## Neuralized-like protein 4 (Neurl4) in Mus musculus [Q5NCX5]

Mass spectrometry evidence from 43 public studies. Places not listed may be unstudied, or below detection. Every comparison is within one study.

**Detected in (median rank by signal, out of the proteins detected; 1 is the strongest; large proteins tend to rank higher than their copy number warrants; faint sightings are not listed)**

• round spermatids	no. 2300 of 6100 (2 studies, 1200 to 3400)
• primary neurons	no. 2900 of 9200 (1 study)
• cortex	no. 1700 of 2500 (1 study)
• C2C12 myotubes	no. 2100 of 3600 (1 study)
• NSC-34 cells	no. 2700 of 6300 (1 study)
• spermatocytes	no. 2900 of 7000 (1 study)
• cerebral cortex	no. 3700 of 8600 (1 study)
• embryonic stem cells	no. 2800 of 4900 (3 studies, 2600 to 3400)
• cortical neurons	no. 3800 of 8600 (1 study)
• MIN6 cells	no. 3700 of 8300 (1 study)
• N9 microglia	no. 3300 of 6300 (1 study)
• MH22a cells	no. 3400 of 6300 (1 study)
• mini-oocytes	no. 3400 of 6000 (1 study)
• striatum	no. 4200 of 8800 (1 study)
• cortical neurons (Mus musculus with West Nile virus)	no. 3100 of 4800 (1 study)
• cortical astrocytes	no. 3700 of 6500 (1 study)
• posterior presomitic mesoderm	no. 4300 of 7800 (1 study)
• somites	no. 4300 of 7800 (1 study)
• spermatogonia	no. 4200 of 7300 (1 study)
• anterior presomitic mesoderm	no. 4400 of 7800 (1 study)
• testis	no. 4700 of 8400 (3 studies, 3000 to 5800)
• Hepa 1-6 cells	no. 4600 of 7800 (1 study)
• brain	no. 4900 of 8500 (4 studies, 2700 to 5400)
• Neuro-2a cells	no. 4700 of 7200 (2 studies, 4600 to 4700)
• liver	no. 5100 of 7300 (5 studies, 4100 to 6800)
• thalamus	no. 5800 of 8800 (1 study)
• spinal cord macrophages	no. 5600 of 8400 (1 study)
• glomeruli	no. 6200 of 9700 (1 study)
• kidney	no. 6700 of 11000 (1 study)

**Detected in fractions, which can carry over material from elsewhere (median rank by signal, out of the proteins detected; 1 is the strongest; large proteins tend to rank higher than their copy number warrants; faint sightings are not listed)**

• neocortex, 80S ribosomes	no. 620 of 2200 (1 study)

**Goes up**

• LPS and IL-4 (24 h) vs naive [CD19+ B cells sorted from lymph nodes of adult C57BL/6 mice]: 2.8× (n=3)
• Lrrc58 siRNA A vs scramble siRNA [primary hepatocytes isolated from mouse liver, cultured]: 1.7× (n=5)
• Ndufs4 knockout vs non-targeting control [allograft tumors of mouse melanoma cells grown in C57BL/6 mice]: 1.3× (n=4)

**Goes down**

• hepatocyte Tsc1 knockout with RagA GTP vs wild type [livers of adult female mice after 24 h fasting]: 1.4× (n=4)
• postnatal day 15 vs day 10 [oocytes isolated from mouse ovaries]: 1.9× (n=6)

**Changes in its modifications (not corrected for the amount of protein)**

• S504 phosphorylation (Q5NCX5): HBSS starvation (1 h) vs fed DMEM, in ULK1-re-expressing cells [ULK1/ULK2 double knockout mouse embryonic fibroblasts]: 1.5× higher (n=5)
• S904 phosphorylation (Q5NCX5): MEK inhibitor vs DMSO [mouse Ba/F3 pro-B cells expressing JAK2 V617F]: 1.6× lower (n=4)
• S904 phosphorylation (Q5NCX5): HBSS starvation (1 h) vs fed DMEM, in ULK1-re-expressing cells [ULK1/ULK2 double knockout mouse embryonic fibroblasts]: 1.8× higher (n=5)
• S904 phosphorylation (Q5NCX5): human ULK1 re-expression vs vector control, both starved in HBSS [ULK1/ULK2 double knockout mouse embryonic fibroblasts]: 3.6× higher (n=5)
• S904 and/or S909 phosphorylation (Q5NCX5): dexamethasone vs untreated, both insulin-stimulated [mouse 3T3-L1 adipocytes differentiated in culture]: 1.6× lower (n=4)
• S904 and/or S909 phosphorylation (Q5NCX5): dexamethasone vs untreated, both unstimulated [mouse 3T3-L1 adipocytes differentiated in culture]: 2.3× lower (n=4)
• Y1556 phosphotyrosine (Q5NCX5): Fgfr2 lacking exon 18 vs full-length Fgfr2 [mouse NMuMG mammary epithelial cells stably expressing the indicated construct]: 2.6× higher (n=3)